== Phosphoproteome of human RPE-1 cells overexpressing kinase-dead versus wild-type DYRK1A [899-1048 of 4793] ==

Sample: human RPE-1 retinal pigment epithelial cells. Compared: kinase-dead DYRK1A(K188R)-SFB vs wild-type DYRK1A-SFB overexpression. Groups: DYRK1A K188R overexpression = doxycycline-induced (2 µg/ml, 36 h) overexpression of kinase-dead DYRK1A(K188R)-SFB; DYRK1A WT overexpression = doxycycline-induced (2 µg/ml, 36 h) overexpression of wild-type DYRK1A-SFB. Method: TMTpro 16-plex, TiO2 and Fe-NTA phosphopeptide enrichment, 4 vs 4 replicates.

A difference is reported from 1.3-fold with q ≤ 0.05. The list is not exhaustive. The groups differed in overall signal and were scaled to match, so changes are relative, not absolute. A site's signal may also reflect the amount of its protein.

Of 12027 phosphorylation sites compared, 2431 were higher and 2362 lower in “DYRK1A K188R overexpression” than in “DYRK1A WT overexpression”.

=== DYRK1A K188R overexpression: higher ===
RANBP2 T1412 (E3 SUMO-protein ligase RanBP2) [P49792]: 2.9x, 4/4 agree, q=0.0002; FBXO28 S344 (F-box only protein 28) [Q9NVF7]: 2.9x, 4/4 agree, q=0.001; TIMELESS S1173 (Protein timeless homolog) [Q9UNS1]: 2.9x, 4/4 agree, q=0.0004; LRRFIP1 S714 (Leucine-rich repeat flightless-interacting protein 1) [Q32MZ4]: 2.9x, 4/4 agree, q=0.01; NOLC1 T607 (Nucleolar and coiled-body phosphoprotein 1) [Q14978]: 2.9x, 4/4 agree, q=7e-06; PALB2 S387 (Partner and localizer of BRCA2) [Q86YC2]: 2.9x, 4/4 agree, q=2e-05; INCENP T424 (Inner centromere protein) [Q9NQS7]: 2.9x, 4/4 agree, q=0.0003; NCL S67 (Nucleolin) [P19338]: 2.9x, 4/4 agree, q=4e-05; GINS2 T180 (DNA replication complex GINS protein PSF2) [Q9Y248]: 2.9x, 4/4 agree, q=0.002; SLX4 S1044 (Structure-specific endonuclease subunit SLX4) [Q8IY92]: 2.9x, 4/4 agree, q=0.0001; LIN52 S52 (Protein lin-52 homolog) [Q52LA3]: 2.9x, 4/4 agree, q=0.02; HAUS6 S507 (HAUS augmin-like complex subunit 6) [Q7Z4H7]: 2.9x, 4/4 agree, q=0.0001; MKI67 T1261 (Proliferation marker protein Ki-67) [P46013]: 2.9x, 4/4 agree, q=0.0004; HAT1 S361 (Histone acetyltransferase type B catalytic subunit) [O14929]: 2.9x, 4/4 agree, q=0.0001; NUCKS1 S240 (Nuclear ubiquitous casein and cyclin-dependent kinase substrate 1) [Q9H1E3]: 2.9x, 4/4 agree, q=2e-05; GTF3A S175 (Transcription factor IIIA) [Q92664]: 2.9x, 4/4 agree, q=2e-05; MARCKS S27 (Myristoylated alanine-rich C-kinase substrate) [P29966]: 2.9x, 4/4 agree, q=0.01; RPAIN S18 (RPA-interacting protein) [F5H3Q7]: 2.9x, 4/4 agree, q=8e-06; MCM2 S27 (DNA replication licensing factor MCM2) [P49736]: 2.9x, 4/4 agree, q=4e-06; CENPC S538 (Centromere protein C) [Q03188]: 2.9x, 4/4 agree, q=0.0001; TPX2 T72 (Targeting protein for Xklp2) [Q9ULW0]: 2.9x, 4/4 agree, q=4e-05; LIG3 S210 (DNA ligase 3) [P49916]: 2.9x, 4/4 agree, q=0.01; MKI67 T2325 (Proliferation marker protein Ki-67) [P46013]: 2.9x, 4/4 agree, q=8e-05; RFC1 S312 (Replication factor C subunit 1) [P35251]: 2.9x, 4/4 agree, q=0.01; MTA1 T564 (Metastasis-associated protein MTA1) [Q13330]: 2.9x, 4/4 agree, q=0.0001; KMT2D T1803 (Histone-lysine N-methyltransferase 2D) [O14686]: 2.9x, 4/4 agree, q=0.008; ATAD5 S1214 (ATPase family AAA domain-containing protein 5) [Q96QE3]: 2.9x, 4/4 agree, q=0.003; FOXM1 S481 (Forkhead box protein M1) [Q08050]: 2.9x, 4/4 agree, q=0.006; NOLC1 T597 (Nucleolar and coiled-body phosphoprotein 1) [Q14978]: 2.9x, 4/4 agree, q=7e-05; NOLC1 S508 (Nucleolar and coiled-body phosphoprotein 1) [Q14978]: 2.8x, 4/4 agree, q=8e-06.
KIF1C S494 (Kinesin-like protein KIF1C) [O43896]: 2.8x, 4/4 agree, q=2e-05; RANBP2 S2510 (E3 SUMO-protein ligase RanBP2) [P49792]: 2.8x, 4/4 agree, q=0.01; KIF23 S911 (Kinesin-like protein) [Q02241]: 2.8x, 4/4 agree, q=2e-05; NELFE S353 (Negative elongation factor E) [P18615]: 2.8x, 4/4 agree, q=4e-05; BRCA1 S395 and/or S398 (Breast cancer type 1 susceptibility protein) [P38398]: 2.8x, 4/4 agree, q=0.002; TACC2 S2256 (Transforming acidic coiled-coil-containing protein 2) [O95359]: 2.8x, 4/4 agree, q=0.0007; MSH6 S14 (DNA mismatch repair protein Msh6) [P52701]: 2.8x, 4/4 agree, q=0.01; AHCTF1 S1160 (Protein ELYS) [Q8WYP5]: 2.8x, 4/4 agree, q=0.002; RANBP2 S2276 (E3 SUMO-protein ligase RanBP2) [P49792]: 2.8x, 4/4 agree, q=0.008; PCM1 S110 (Pericentriolar material 1 protein) [Q15154]: 2.8x, 4/4 agree, q=0.0007; PDS5B S1140 (Sister chromatid cohesion protein PDS5 homolog B) [Q9NTI5]: 2.8x, 4/4 agree, q=0.001; USP1 S313 (Ubiquitin carboxyl-terminal hydrolase 1) [O94782]: 2.8x, 4/4 agree, q=5e-06; PASK S524 (PAS domain-containing serine/threonine-protein kinase) [Q96RG2]: 2.8x, 4/4 agree, q=0.0004; NUMA1 S1953 (Nuclear mitotic apparatus protein 1) [A0A087WY61]: 2.8x, 4/4 agree, q=0.0001; HIST1H2BN S39 (Histone H2B) [U3KQK0]: 2.8x, 4/4 agree, q=8e-05; GTSE1 S480 (G2 and S phase-expressed protein 1) [Q9NYZ3]: 2.8x, 4/4 agree, q=0.0002; ZNF462 S688 (Zinc finger protein 462) [Q96JM2]: 2.8x, 4/4 agree, q=4e-05; RBL1 S964 (Retinoblastoma-like protein 1) [P28749]: 2.8x, 4/4 agree, q=0.0005; ATAD5 S306 (ATPase family AAA domain-containing protein 5) [Q96QE3]: 2.8x, 4/4 agree, q=0.0007; UHRF1 S91 (E3 ubiquitin-protein ligase UHRF1) [Q96T88]: 2.8x, 4/4 agree, q=0.002; MICALL1 S273 (MICAL-like protein 1) [Q8N3F8]: 2.8x, 4/4 agree, q=0.04; GPATCH11 S117 (G patch domain-containing protein 11) [Q8N954]: 2.8x, 4/4 agree, q=0.002; RBM42 S135 (RNA-binding protein 42) [Q9BTD8]: 2.8x, 4/4 agree, q=0.0005; SLX4 S1452 (Structure-specific endonuclease subunit SLX4) [Q8IY92]: 2.8x, 4/4 agree, q=0.0007; BAZ1B S1342 (Tyrosine-protein kinase BAZ1B) [Q9UIG0]: 2.8x, 4/4 agree, q=0.002; CDK1 T161 (Cyclin-dependent kinase 1) [P06493]: 2.8x, 4/4 agree, q=1e-05; SON S1570 (Protein SON) [P18583]: 2.8x, 4/4 agree, q=4e-05; RIF1 T1806 (Telomere-associated protein RIF1) [Q5UIP0]: 2.8x, 4/4 agree, q=0.0009; SRRT S4 (Serrate RNA effector molecule homolog) [Q9BXP5]: 2.8x, 4/4 agree, q=0.008; FANCD2 S1412 (Fanconi anemia group D2 protein) [Q9BXW9]: 2.8x, 4/4 agree, q=3e-05.
EZH2 T487 (Histone-lysine N-methyltransferase EZH2) [Q15910]: 2.8x, 4/4 agree, q=0.0001; PRR12 T1705 (Proline-rich protein 12) [Q9ULL5]: 2.8x, 4/4 agree, q=0.02; PCNA S261 (Proliferating cell nuclear antigen) [P12004]: 2.8x, 4/4 agree, q=2e-05; MAP7D3 S441 (MAP7 domain-containing protein 3) [Q8IWC1]: 2.8x, 4/4 agree, q=7e-05; POLDIP3 S368 (Polymerase delta-interacting protein 3) [Q9BY77]: 2.8x, 4/4 agree, q=8e-05; PAPOLA T544 (Poly(A) polymerase alpha) [P51003]: 2.8x, 4/4 agree, q=0.02; MCMBP T160 (Mini-chromosome maintenance complex-binding protein) [Q9BTE3]: 2.8x, 4/4 agree, q=8e-05; GTF3C2 S167 (General transcription factor 3C polypeptide 2) [Q8WUA4]: 2.8x, 4/4 agree, q=0.02; WDR62 S1070 (WD repeat-containing protein 62) [O43379]: 2.8x, 4/4 agree, q=0.001; ATRX S598 (Transcriptional regulator ATRX) [P46100]: 2.8x, 4/4 agree, q=0.004; GTSE1 S602 (G2 and S phase-expressed protein 1) [Q9NYZ3]: 2.7x, 4/4 agree, q=0.001; CENPF T154 (Centromere protein F) [P49454]: 2.7x, 4/4 agree, q=0.001; SNRNP70 S410 (U1 small nuclear ribonucleoprotein 70 kDa) [P08621]: 2.7x, 4/4 agree, q=0.05; MORC2 S739 (ATPase MORC2) [Q9Y6X9]: 2.7x, 4/4 agree, q=0.004; FOXK2 S428 (Forkhead box protein K2) [Q01167]: 2.7x, 4/4 agree, q=0.0005.

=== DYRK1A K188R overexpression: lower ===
EML4 T899 (Echinoderm microtubule-associated protein-like 4) [Q9HC35]: 2.4x, 4/4 agree, q=0.0002; EVA1B S152 (Protein eva-1 homolog B) [Q9NVM1]: 2.4x, 4/4 agree, q=6e-05; ATXN2L S680 (Ataxin-2-like protein) [Q8WWM7]: 2.4x, 4/4 agree, q=0.0001; EPN1 T460 (Epsin-1) [Q9Y6I3]: 2.4x, 4/4 agree, q=1e-05; SEPTIN9 S327 (Septin-9) [Q9UHD8]: 2.4x, 4/4 agree, q=0.0009; CMTM6 T178 (CKLF-like MARVEL transmembrane domain-containing protein 6) [Q9NX76]: 2.4x, 4/4 agree, q=0.0002; DICER1 S1852 (Endoribonuclease Dicer) [Q9UPY3]: 2.4x, 4/4 agree, q=0.02; NRG1 S402 (Pro-neuregulin-1, membrane-bound isoform) [E7EX30]: 2.4x, 4/4 agree, q=0.003; MAP1B S1443 (Microtubule-associated protein 1B) [P46821]: 2.4x, 4/4 agree, q=0.006; DOCK6 S178 (Dedicator of cytokinesis protein 6) [Q96HP0]: 2.4x, 4/4 agree, q=4e-05; ATXN2L T683 (Ataxin-2-like protein) [Q8WWM7]: 2.4x, 4/4 agree, q=0.0001; GOLGA4 S1543 (Golgin subfamily A member 4) [Q13439]: 2.4x, 4/4 agree, q=0.002; EVA1B T148 (Protein eva-1 homolog B) [Q9NVM1]: 2.3x, 4/4 agree, q=0.0003; NFIX S268 (Nuclear factor 1) [Q14938]: 2.3x, 4/4 agree, q=0.0002; SEPT7 S403 (Septin-7) [E7ES33]: 2.3x, 4/4 agree, q=6e-05; TNIP1 S22 (TNFAIP3-interacting protein 1) [Q15025]: 2.3x, 4/4 agree, q=0.002; MLLT4 S1131 (Afadin) [A8MQ02]: 2.3x, 4/4 agree, q=0.0001; LAMA4 S954 (Laminin subunit alpha-4) [Q16363]: 2.3x, 4/4 agree, q=0.0004; TP53BP2 S556 (Apoptosis-stimulating of p53 protein 2) [Q13625]: 2.3x, 4/4 agree, q=4e-05; SLC2A11 S487 (Solute carrier family 2, facilitated glucose transporter member 11) [Q9BYW1]: 2.3x, 4/4 agree, q=0.0002; PHLDB1 S583 (Pleckstrin homology-like domain family B member 1) [Q86UU1]: 2.3x, 4/4 agree, q=4e-05; MPDZ S1595 (Multiple PDZ domain protein) [O75970]: 2.3x, 4/4 agree, q=0.0003; NIPAL4 S365 (Magnesium transporter NIPA4) [Q0D2K0]: 2.3x, 4/4 agree, q=0.0001; LMO7 S706 (LIM domain only protein 7) [Q8WWI1]: 2.3x, 4/4 agree, q=0.0001; AGPS T82 (Alkyldihydroxyacetonephosphate synthase, peroxisomal) [O00116]: 2.3x, 4/4 agree, q=0.02; RREB1 S236 (Ras-responsive element-binding protein 1) [A0A087X055]: 2.3x, 4/4 agree, q=0.0002; MLPH S574 (Melanophilin) [Q9BV36]: 2.3x, 4/4 agree, q=0.002; EPB41L1 S578 (Band 4.1-like protein 1) [Q9H4G0]: 2.3x, 4/4 agree, q=4e-05.
LDLR S820 (Low-density lipoprotein receptor) [P01130]: 2.3x, 4/4 agree, q=3e-05; PALLD S963 (Palladin) [Q8WX93]: 2.3x, 4/4 agree, q=0.03; WFS1 S32 (Wolframin) [O76024]: 2.3x, 4/4 agree, q=7e-05; SGTA S297 (Small glutamine-rich tetratricopeptide repeat-containing protein alpha) [O43765]: 2.3x, 2/2 agree, q=0.02; SIM2 T358 and/or S363 (Single-minded homolog 2) [Q14190]: 2.3x, 4/4 agree, q=0.005; ZFAND5 S48 (AN1-type zinc finger protein 5) [O76080]: 2.3x, 4/4 agree, q=2e-05; KCTD3 S711 (BTB/POZ domain-containing protein KCTD3) [Q9Y597]: 2.3x, 4/4 agree, q=9e-05; RBM27 T447 (RNA-binding protein 27) [Q9P2N5]: 2.3x, 4/4 agree, q=0.0001; ABLIM3 S373 (Actin-binding LIM protein 3) [O94929]: 2.3x, 4/4 agree, q=3e-05; CPSF7 T203 (Cleavage and polyadenylation specificity factor subunit 7) [Q8N684]: 2.3x, 4/4 agree, q=0.0001; PACSIN3 T347 (Protein kinase C and casein kinase substrate in neurons protein 3) [Q9UKS6]: 2.3x, 4/4 agree, q=0.0002; BACH1 S445 (Transcription regulator protein BACH1) [O14867]: 2.3x, 4/4 agree, q=8e-05; STARD3NL S193 (MLN64 N-terminal domain homolog) [O95772]: 2.3x, 4/4 agree, q=8e-06; LMO7 S709 (LIM domain only protein 7) [Q8WWI1]: 2.3x, 4/4 agree, q=0.0001; PDE1C S469 (Dual specificity calcium/calmodulin-dependent 3',5'-cyclic nucleotide phosphodiesterase 1C) [Q14123]: 2.3x, 4/4 agree, q=0.04; KRT8 S104 (Keratin, type II cytoskeletal 8) [P05787]: 2.3x, 4/4 agree, q=0.007; PACSIN3 S354 (Protein kinase C and casein kinase substrate in neurons protein 3) [Q9UKS6]: 2.3x, 4/4 agree, q=4e-05; DBN1 T343 (Drebrin) [Q16643]: 2.3x, 4/4 agree, q=0.0002; CHAMP1 S432 (Chromosome alignment-maintaining phosphoprotein 1) [Q96JM3]: 2.3x, 4/4 agree, q=0.002; TNKS1BP1 S437 (182 kDa tankyrase-1-binding protein) [Q9C0C2]: 2.3x, 4/4 agree, q=2e-05; KRT18 S7 (Keratin, type I cytoskeletal 18) [P05783]: 2.3x, 4/4 agree, q=8e-06; ATXN2 T666 (Ataxin-2) [Q99700]: 2.3x, 4/4 agree, q=2e-05; CRIM1 T1035 (Cysteine-rich motor neuron 1 protein) [Q9NZV1]: 2.3x, 4/4 agree, q=0.002; C2CD2L S662 (Phospholipid transfer protein C2CD2L) [O14523]: 2.3x, 4/4 agree, q=0.01; MTX1 T39 (Metaxin-1) [A0A0C4DFQ1]: 2.3x, 4/4 agree, q=0.0002; OSBPL8 S808 and/or S810 (Oxysterol-binding protein-related protein 8) [Q9BZF1]: 2.3x, 4/4 agree, q=0.0003; ADAMTS12 S609 and/or T613 and/or Y616 (A disintegrin and metalloproteinase with thrombospondin motifs 12) [P58397]: 2.3x, 4/4 agree, q=0.0005; TP53BP1 S1094 (TP53-binding protein 1) [Q12888]: 2.3x, 4/4 agree, q=0.001.
ANKRA2 Y115 (Ankyrin repeat family A protein 2) [Q9H9E1]: 2.3x, 4/4 agree, q=0.002; ACTR10 S241 (Actin-related protein 10) [Q9NZ32]: 2.3x, 4/4 agree, q=0.0009; SNRPA1 S197 (U2 small nuclear ribonucleoprotein A') [P09661]: 2.3x, 4/4 agree, q=8e-05; LAMTOR1 S141 (Ragulator complex protein LAMTOR1) [Q6IAA8]: 2.3x, 4/4 agree, q=0.003; SIPA1 T1038 (Signal-induced proliferation-associated protein 1) [Q96FS4]: 2.3x, 4/4 agree, q=0.0007; GPR161 S517 (G-protein coupled receptor 161) [Q8N6U8]: 2.3x, 4/4 agree, q=0.003; ERBB2 S1078 (Receptor protein-tyrosine kinase) [P04626]: 2.3x, 4/4 agree, q=0.001; BAZ2B S1680 (Bromodomain adjacent to zinc finger domain protein 2B) [Q9UIF8]: 2.3x, 4/4 agree, q=6e-05; USP24 S2604 (Ubiquitin carboxyl-terminal hydrolase 24) [Q9UPU5]: 2.3x, 4/4 agree, q=0.001; KRT18 S34 (Keratin, type I cytoskeletal 18) [P05783]: 2.3x, 4/4 agree, q=2e-05; PER1 S704 (Period circadian protein homolog 1) [O15534]: 2.3x, 4/4 agree, q=0.007; PRUNE2 S699 (Protein prune homolog 2) [Q8WUY3]: 2.3x, 4/4 agree, q=5e-05; CNN3 S323 (Calponin-3) [Q15417]: 2.3x, 4/4 agree, q=0.002; CTNND1 S349 (Catenin delta-1) [O60716]: 2.3x, 4/4 agree, q=3e-05; NECTIN2 T459 (Nectin-2) [Q92692]: 2.3x, 4/4 agree, q=0.005; STX6 S2 (Syntaxin-6) [O43752]: 2.2x, 4/4 agree, q=1e-05; IPO5 S827 (Importin-5) [O00410]: 2.2x, 4/4 agree, q=0.007; MYLK S947 (Myosin light chain kinase, smooth muscle) [Q15746]: 2.2x, 4/4 agree, q=6e-05; MYLK S305 (Myosin light chain kinase, smooth muscle) [Q15746]: 2.2x, 4/4 agree, q=1e-05.